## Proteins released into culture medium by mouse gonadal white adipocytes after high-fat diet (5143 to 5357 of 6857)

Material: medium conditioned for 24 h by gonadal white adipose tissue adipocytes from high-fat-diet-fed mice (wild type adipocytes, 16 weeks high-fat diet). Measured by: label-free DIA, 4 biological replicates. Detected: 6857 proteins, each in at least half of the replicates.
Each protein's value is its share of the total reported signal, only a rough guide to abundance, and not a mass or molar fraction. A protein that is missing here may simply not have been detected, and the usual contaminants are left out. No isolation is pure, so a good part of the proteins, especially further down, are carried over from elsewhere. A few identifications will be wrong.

| rank | gene | accession | amount (ppm) | detected in | known location |
| --- | --- | --- | --- | --- | --- |
| 5143 | Farp1 | F8VPU2 | 6.8 | 4/4 | cell membrane and synapse |
| 5144 | Sun1 | Q9D666 | 6.8 | 4/4 | nucleus and cytoplasmic vesicle |
| 5145 | Taf15 | Q8BQ46 | 6.8 | 4/4 |  |
| 5146 | Usb1 | Q91W78 | 6.8 | 4/4 | nucleus |
| 5147 | Cyp4f13 | Q99N19 | 6.8 | 4/4 |  |
| 5148 | Aldh18a1 | Q9Z110 | 6.8 | 4/4 | mitochondrion |
| 5149 | Nxn | P97346 | 6.8 | 4/4 | cytoplasm and cytosol |
| 5150 | Alg11 | Q3TZM9 | 6.7 | 4/4 | endoplasmic reticulum |
| 5151 | Kcp | Q3U492 | 6.7 | 4/4 | secreted |
| 5152 | Madd | Q80U28 | 6.7 | 4/4 | cell membrane and cytoplasm |
| 5153 | Erg28 | Q9ERY9 | 6.7 | 4/4 | endoplasmic reticulum |
| 5154 | Plekhm2 | Q80TQ5 | 6.7 | 4/4 | cytoplasm and lysosome |
| 5155 | Chrdl1 | Q920C1 | 6.7 | 4/4 | secreted |
| 5156 | Rnf14 | Q9JI90 | 6.7 | 4/4 | cytoplasm and nucleus |
| 5157 | Ubr5 | Q80TP3 | 6.7 | 4/4 | nucleus and cytoplasm |
| 5158 | Cdk18 | Q04899 | 6.7 | 4/4 |  |
| 5159 | Adcy5 | P84309 | 6.7 | 4/4 | cell membrane and cell projection |
| 5160 | Pclo | Q9QYX7 | 6.7 | 4/4 | presynaptic active zone |
| 5161 | Hdac10 | Q6P3E7 | 6.7 | 4/4 | cytoplasm and nucleus |
| 5162 | Kdelr1 | Q99JH8 | 6.7 | 4/4 | Golgi and cytoplasmic vesicle |
| 5163 | Nmnat1 | Q9EPA7 | 6.7 | 4/4 | nucleus and cytoplasm |
| 5164 | Itpk1 | Q8BYN3 | 6.7 | 4/4 |  |
| 5165 | Spryd3 | E9Q9B3 | 6.7 | 4/4 |  |
| 5166 | Atp8a1 | P70704 | 6.7 | 4/4 | cytoplasmic vesicle and secretory vesicle |
| 5167 | Pstpip2 | Q99M15 | 6.7 | 3/4 | cytoplasm and membrane |
| 5168 | Pus10 | Q9D3U0 | 6.7 | 4/4 | nucleus and cytoplasm |
| 5169 | Mea1 | Q64327 | 6.7 | 4/4 |  |
| 5170 | Arpc1a | Q9R0Q6 | 6.7 | 4/4 | cytoplasm and cytoskeleton |
| 5171 | Cd22 | P35329 | 6.7 | 4/4 | cell membrane |
| 5172 | Tm6sf1 | P58749 | 6.7 | 4/4 | lysosome |
| 5173 | Pfkfb3 | A0A0A6YY64 | 6.7 | 4/4 |  |
| 5174 | Atg13 | Q91YI1 | 6.7 | 4/4 | cytoplasm and cytosol |
| 5175 | Kifbp | Q6ZPU9 | 6.7 | 4/4 | cytoplasm and cytoskeleton |
| 5176 | Serpina10 | Q8R121 | 6.7 | 4/4 | secreted |
| 5177 | Smpdl3b | P58242 | 6.7 | 4/4 | secreted and cell membrane |
| 5178 | Gucy2d | A0A0U1RPR8 | 6.7 | 3/4 | cell projection and cilium membrane |
| 5179 | Tbck | Q8BM85 | 6.6 | 4/4 | cytoplasm and cytoskeleton |
| 5180 | Trim32 | Q8CH72 | 6.6 | 4/4 | cytoplasm |
| 5181 | Mthfr | Q9WU20 | 6.6 | 4/4 |  |
| 5182 | Phlda3 | Q9WV95 | 6.6 | 4/4 | cytoplasm and membrane |
| 5183 | Mfsd1 | Q9DC37 | 6.6 | 4/4 | lysosome |
| 5184 | Dlg3 | P70175 | 6.6 | 4/4 |  |
| 5185 | Cct8l1 | Q80YT3 | 6.6 | 4/4 |  |
| 5186 | Ndufaf4 | Q9D1H6 | 6.6 | 4/4 | mitochondrion and membrane |
| 5187 | Tpi1 | H7BXC3 | 6.6 | 4/4 |  |
| 5188 | Pi16 | Q9ET66 | 6.6 | 4/4 | secreted |
| 5189 | Dgat2 | Q9DCV3 | 6.6 | 4/4 | endoplasmic reticulum and lipid droplet |
| 5190 | Vrk2 | Q8BN21 | 6.6 | 4/4 | cytoplasm and endoplasmic reticulum |
| 5191 | Rbm15 | Q0VBL3 | 6.6 | 4/4 | nucleus and nucleoplasm |
| 5192 | Supt6h | Q62383 | 6.6 | 4/4 | nucleus |
| 5193 | Chchd10 | Q7TNL9 | 6.6 | 3/4 |  |
| 5194 | Safb2 | Q80YR5 | 6.6 | 4/4 | cytoplasm and nucleus |
| 5195 | Sytl2 | Q99N50 | 6.6 | 3/4 | melanosome membrane and cell membrane |
| 5196 | Tut7 | Q5BLK4 | 6.5 | 4/4 | cytoplasm |
| 5197 | Slc29a1 | Q9JIM1 | 6.5 | 3/4 | basolateral cell membrane and apical cell membrane |
| 5198 | Slc25a19 | Q9DAM5 | 6.5 | 4/4 | mitochondrion |
| 5199 | Rbm5 | Q91YE7 | 6.5 | 4/4 | nucleus |
| 5200 | Lpcat1 | Q3TFD2 | 6.5 | 4/4 | endoplasmic reticulum and Golgi |
| 5201 | Parn | Q8VDG3 | 6.5 | 4/4 | nucleus and cytoplasm |
| 5202 | Gpc6 | Q9R087 | 6.5 | 4/4 | cell membrane and secreted |
| 5203 | Tbc1d2b | Q3U0J8 | 6.5 | 4/4 | early endosome |
| 5204 | Galnt4 | O08832 | 6.5 | 4/4 | Golgi |
| 5205 | Ash2l | Q91X20 | 6.5 | 4/4 | nucleus |
| 5206 | Plxnb1 | Q8CJH3 | 6.5 | 4/4 | cell membrane |
| 5207 | Tra2a | Q6PFR5 | 6.5 | 4/4 | nucleus |
| 5208 | Lypd5 | Q9D7Z7 | 6.5 | 4/4 | cell membrane |
| 5209 | Ulk1 | O70405 | 6.5 | 3/4 | cytoplasm and cytosol |
| 5210 | Myo3b | Q1EG27 | 6.5 | 4/4 | cytoplasm and cytoskeleton |
| 5211 | Pms1 | Q8K119 | 6.5 | 4/4 |  |
| 5212 | Stk11ip | Q3TAA7 | 6.5 | 4/4 | cytoplasm |
| 5213 | Polr2l | P62876 | 6.5 | 4/4 | nucleus and nucleolus |
| 5214 | Cfap20dc | Q6P2K3 | 6.5 | 4/4 |  |
| 5215 | Fam181b | Q80VF6 | 6.5 | 4/4 |  |
| 5216 | Spryd4 | Q91WK1 | 6.5 | 4/4 |  |
| 5217 | Gfm2 | Q8R2Q4 | 6.5 | 4/4 | mitochondrion |
| 5218 | Rsrc2 | S4R1G6 | 6.5 | 4/4 |  |
| 5219 | Akap9 | Q70FJ1 | 6.5 | 4/4 | Golgi and cytoplasm |
| 5220 | Ctu2 | Q3U308 | 6.5 | 4/4 | cytoplasm |
| 5221 | Sec14l2 | Q99J08 | 6.5 | 4/4 | cytoplasm and nucleus |
| 5222 | Gramd1b | Q80TI0 | 6.5 | 4/4 | endoplasmic reticulum and cell membrane |
| 5223 | Frmd3 | Q8BHD4 | 6.5 | 4/4 | membrane |
| 5224 | Arhgap12 | Q8C0D4 | 6.5 | 4/4 |  |
| 5225 | Cdk11b | P24788 | 6.4 | 4/4 |  |
| 5226 | Fndc3a | Q8BX90 | 6.4 | 4/4 | Golgi |
| 5227 | Plekhb2 | Q9QZC7 | 6.4 | 4/4 | recycling endosome membrane |
| 5228 | Mpdz | F7D0H8 | 6.4 | 4/4 |  |
| 5229 | Sgpp1 | Q9JI99 | 6.4 | 4/4 | endoplasmic reticulum and cell membrane |
| 5230 | Kiaa0513 | Q8R0A7 | 6.4 | 4/4 |  |
| 5231 | Ddx60 | E9PZQ1 | 6.4 | 4/4 |  |
| 5232 | Bicd2 | Q921C5 | 6.4 | 4/4 | Golgi and cytoplasm |
| 5233 | Cd300lb | Q3U497 | 6.4 | 3/4 | cell membrane |
| 5234 | Senp3 | Q9EP97 | 6.4 | 4/4 | nucleus and nucleolus |
| 5235 | Cfap46 | E9Q2C0 | 6.4 | 4/4 |  |
| 5236 | Lrsam1 | Q80ZI6 | 6.4 | 4/4 | cytoplasm |
| 5237 | Cep70 | Q6IQY5 | 6.4 | 4/4 | cytoplasm and cytoskeleton |
| 5238 | Afg3l1 | Q920A7 | 6.4 | 4/4 | mitochondrion |
| 5239 | Trmt2a | Q8BNV1 | 6.4 | 4/4 | cytoplasm and cytosol |
| 5240 | Ylpm1 | D3YWX2 | 6.4 | 4/4 |  |
| 5241 | Mrpl23 | O35972 | 6.4 | 4/4 | mitochondrion |
| 5242 | Stn1 | Q8K2X3 | 6.4 | 4/4 | nucleus and chromosome |
| 5243 | Ap5b1 | Q3TAP4 | 6.4 | 4/4 |  |
| 5244 | Ift22 | Q9DAI2 | 6.4 | 4/4 | cell projection and cilium |
| 5245 | Plekho1 | Q9JIY0 | 6.4 | 4/4 | cell membrane and nucleus |
| 5246 | Rprd1a | Q8VDS4 | 6.4 | 4/4 | nucleus |
| 5247 | Mcrip1 | Q3UGS4 | 6.3 | 4/4 | nucleus and cytoplasm |
| 5248 | Thyn1 | Q91YJ3 | 6.3 | 4/4 | nucleus |
| 5249 | Parg | O88622 | 6.3 | 4/4 | nucleus |
| 5250 | Rmc1 | Q8VC42 | 6.3 | 4/4 | lysosome and late endosome membrane |
| 5251 | Smarcad1 | Q04692 | 6.3 | 4/4 | nucleus and chromosome |
| 5252 | Bacc1 | Q9DCT6 | 6.3 | 4/4 | nucleus |
| 5253 | Aldoc | P05063 | 6.3 | 4/4 |  |
| 5254 | Mrps7 | Q80X85 | 6.3 | 4/4 | mitochondrion |
| 5255 | Mapk10 | A0A0G2JEJ8 | 6.3 | 3/4 |  |
| 5256 | Mettl16 | Q9CQG2 | 6.3 | 4/4 | nucleus and cytoplasm |
| 5257 | Usp40 | Q8BWR4 | 6.3 | 4/4 |  |
| 5258 | Ap5m1 | Q8BJ63 | 6.3 | 4/4 | cytoplasm and cytosol |
| 5259 | Anapc7 | Q9WVM3 | 6.3 | 4/4 | cytoplasm and cytoskeleton |
| 5260 | Mier1 | Q5UAK0 | 6.3 | 4/4 | nucleus |
| 5261 | Wdr4 | Q9EP82 | 6.3 | 4/4 | nucleus and chromosome |
| 5262 | Rasa4 | Q6PFQ7 | 6.3 | 4/4 | cytoplasm and cytosol |
| 5263 | Dgke | Q9R1C6 | 6.3 | 4/4 | membrane and cytoplasm |
| 5264 | Braf | P28028 | 6.3 | 4/4 | nucleus and cytoplasm |
| 5265 | Micall2 | Q3TN34 | 6.3 | 4/4 | cell membrane and cell junction |
| 5266 | Mfsd8 | Q8BH31 | 6.3 | 4/4 | endosome membrane and lysosome |
| 5267 | Ccdc9 | Q8VC31 | 6.3 | 4/4 |  |
| 5268 | Mrps28 | Q9CY16 | 6.3 | 4/4 | mitochondrion |
| 5269 | Fam219a | A2ANP1 | 6.3 | 4/4 |  |
| 5270 | Wasl | Q91YD9 | 6.3 | 4/4 | cytoplasm and cytoskeleton |
| 5271 | Wbp11 | Q923D5 | 6.3 | 4/4 | nucleus and cytoplasm |
| 5272 | Tyms | P07607 | 6.3 | 4/4 | nucleus and cytoplasm |
| 5273 | Stx17 | Q9D0I4 | 6.3 | 4/4 | endoplasmic reticulum and smooth endoplasmic reticulum membrane |
| 5274 | Akt1 | P31750 | 6.3 | 4/4 | cytoplasm and nucleus |
| 5275 | Trpc2 | Q9R244 | 6.3 | 3/4 | membrane |
| 5276 | Pbk | Q9JJ78 | 6.3 | 4/4 |  |
| 5277 | Ubxn6 | Q99PL6 | 6.3 | 3/4 | cytoplasm and cytosol |
| 5278 | Camp | P51437 | 6.3 | 4/4 | secreted and vesicle |
| 5279 | Pik3c2a | Q61194 | 6.3 | 4/4 | cell membrane and cytoplasmic vesicle |
| 5280 | Uhrf2 | Q7TMI3 | 6.2 | 4/4 | nucleus and chromosome |
| 5281 | Apaf1 | O88879 | 6.2 | 4/4 | cytoplasm |
| 5282 | Tmpo | Q61033 | 6.2 | 4/4 | nucleus and chromosome |
| 5283 | Thrsp | Q62264 | 6.2 | 4/4 | nucleus and cytoplasm |
| 5284 | Shmt1 | P50431 | 6.2 | 4/4 | cytoplasm |
| 5285 | Htra3 | Q9D236 | 6.2 | 4/4 | secreted |
| 5286 | Coro2a | Q8C0P5 | 6.2 | 4/4 |  |
| 5287 | Tspan13 | Q9D8C2 | 6.2 | 4/4 | membrane |
| 5288 | Znf653 | Q6YND2 | 6.2 | 3/4 | nucleus |
| 5289 | Ear6 | Q923L7 | 6.2 | 4/4 |  |
| 5290 | Cep20 | Q9CZS3 | 6.2 | 3/4 | cytoplasm and cytoskeleton |
| 5291 | Znf830 | Q8R1N0 | 6.2 | 4/4 | nucleus and chromosome |
| 5292 | Glrx2 | Q923X4 | 6.2 | 4/4 | mitochondrion and nucleus |
| 5293 | Ube3c | Q80U95 | 6.2 | 4/4 |  |
| 5294 | Gbp5 | Q8CFB4 | 6.2 | 4/4 | cytoplasmic vesicle membrane and Golgi |
| 5295 | Akap5 | D3YVF0 | 6.2 | 4/4 | postsynaptic recycling endosome membrane and cell projection |
| 5296 | Tm2d3 | Q8BJ83 | 6.2 | 4/4 | membrane |
| 5297 | Bnip3 | O55003 | 6.2 | 4/4 | mitochondrion |
| 5298 | Zswim8 | Q3UHH1 | 6.2 | 4/4 | cytoplasm and cytosol |
| 5299 | Ppm1b | Q99NF7 | 6.2 | 4/4 |  |
| 5300 | Dpysl4 | O35098 | 6.1 | 4/4 | cytoplasm |
| 5301 | Rfk | Q8CFV9 | 6.1 | 4/4 | cytoplasm |
| 5302 | Glb1l | Q8VC60 | 6.1 | 4/4 | secreted |
| 5303 | Atp6v0a2 | P15920 | 6.1 | 4/4 | cell membrane and endosome membrane |
| 5304 | Mepce | Q8K3A9 | 6.1 | 4/4 | nucleus |
| 5305 | Lox | P28301 | 6.1 | 4/4 | secreted and extracellular space |
| 5306 | Lratd2 | D3YXJ5 | 6.1 | 3/4 |  |
| 5307 | Icoslg | Q9JHJ8 | 6.1 | 4/4 | cell membrane |
| 5308 | Mta3 | Q924K8 | 6.1 | 4/4 | nucleus and cytoplasm |
| 5309 | Tpcn1 | Q9EQJ0 | 6.1 | 4/4 | lysosome and endosome membrane |
| 5310 | Glipr2 | Q9CYL5 | 6.1 | 4/4 | Golgi |
| 5311 | Mvb12a | Q78HU3 | 6.1 | 4/4 | cytoplasm and cytoskeleton |
| 5312 | Ttc39c | Q8VE09 | 6.1 | 4/4 |  |
| 5313 | Tox4 | Q8BU11 | 6.1 | 4/4 | nucleus and chromosome |
| 5314 | Tnni3k | Q5GIG6 | 6.1 | 4/4 | nucleus and cytoplasm |
| 5315 | Hpf1 | Q8CFE2 | 6.1 | 4/4 | chromosome and nucleus |
| 5316 | Umad1 | E0CXP6 | 6.1 | 4/4 |  |
| 5317 | Lig1 | P37913 | 6.1 | 4/4 | nucleus |
| 5318 | Polr1a | O35134 | 6.1 | 4/4 | nucleus and nucleolus |
| 5319 | Zfp469 | A0A571BEL3 | 6.1 | 4/4 |  |
| 5320 | Shoc2 | O88520 | 6.1 | 4/4 | cytoplasm and nucleus |
| 5321 | Cd300lf | A2A6Z2 | 6 | 3/4 |  |
| 5322 | Cd2bp2 | Q9CWK3 | 6 | 4/4 | cytoplasm and nucleus |
| 5323 | Smg8 | Q8VE18 | 6 | 4/4 |  |
| 5324 | Vps13d | B1ART1 | 6 | 4/4 |  |
| 5325 | Kif13a | Q9EQW7 | 6 | 4/4 | Golgi and cytoplasm |
| 5326 | Ptprb | B2RU80 | 6 | 4/4 | membrane |
| 5327 | Gpatch8 | A2A6A1 | 6 | 4/4 |  |
| 5328 | Pkig | O70139 | 6 | 3/4 |  |
| 5329 | Tlr3 | Q99MB1 | 6 | 4/4 | endoplasmic reticulum and endosome membrane |
| 5330 | Gpatch11 | Q3UFS4 | 6 | 4/4 | chromosome and centromere |
| 5331 | Mipep | A6H611 | 6 | 4/4 | mitochondrion |
| 5332 | Gpld1 | O70362 | 6 | 4/4 | secreted |
| 5333 | Polr1d | P97304 | 6 | 4/4 | nucleus and nucleolus |
| 5334 | Rnasel | Q05921 | 6 | 4/4 | cytoplasm and mitochondrion |
| 5335 | Mrpl44 | Q9CY73 | 6 | 4/4 | mitochondrion |
| 5336 | Mlst8 | Q9DCJ1 | 6 | 4/4 | lysosome and cytoplasm |
| 5337 | Nup50 | Q9JIH2 | 6 | 4/4 | nucleus and nuclear pore complex |
| 5338 | Sfrp5 | Q9WU66 | 6 | 4/4 | secreted |
| 5339 | Pnkd | Q69ZP3 | 6 | 4/4 | cell membrane and mitochondrion |
| 5340 | Parp10 | Q8CIE4 | 6 | 4/4 | cytoplasm and nucleus |
| 5341 | Pex3 | Q9QXY9 | 6 | 4/4 | peroxisome |
| 5342 | Npr2 | Q6VVW5 | 6 | 4/4 | cell membrane |
| 5343 | Alg10b | Q3UGP8 | 6 | 4/4 | endoplasmic reticulum |
| 5344 | Prorsd1 | Q9D820 | 5.9 | 4/4 |  |
| 5345 | Ces1b | D3Z5G7 | 5.9 | 4/4 |  |
| 5346 | Gpx4 | S4R1E5 | 5.9 | 4/4 |  |
| 5347 | Pawr | Q925B0 | 5.9 | 4/4 | cytoplasm and nucleus |
| 5348 | Mark2 | Q05512 | 5.9 | 4/4 | cell membrane and lateral cell membrane |
| 5349 | Mkln1 | O89050 | 5.9 | 4/4 | cytoplasm and cytosol |
| 5350 | Tbk1 | Q9WUN2 | 5.9 | 4/4 | cytoplasm |
| 5351 | Brap | Q99MP8 | 5.9 | 4/4 | cytoplasm |
| 5352 | Otud6b | Q8K2H2 | 5.9 | 4/4 |  |
| 5353 | Gemin4 | Q6P6L6 | 5.9 | 4/4 |  |
| 5354 | Prkab2 | Q6PAM0 | 5.9 | 4/4 |  |
| 5355 | Smndc1 | Q8BGT7 | 5.9 | 4/4 | nucleus and cajal body |
| 5356 | Mgat3 | Q10470 | 5.9 | 4/4 | Golgi |
| 5357 | Mrps17 | Q9CQE3 | 5.9 | 4/4 | mitochondrion |